Title: AOX1 (Aldehyde oxidase 1) in Oryctolagus cuniculus

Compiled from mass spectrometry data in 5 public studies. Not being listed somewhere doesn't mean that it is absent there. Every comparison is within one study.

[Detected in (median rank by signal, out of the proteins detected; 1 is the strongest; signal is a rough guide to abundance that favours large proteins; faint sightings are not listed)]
- seminal plasma — rank 6 of 460 (1 study)
- liver (Oryctolagus cuniculus with Rabbit haemorrhagic disease virus) — rank 67 of 1200 (1 study)
- liver — rank 66 of 800 (3 studies, 59 to 67)
- heart left ventricle — rank 1300 of 4300 (1 study)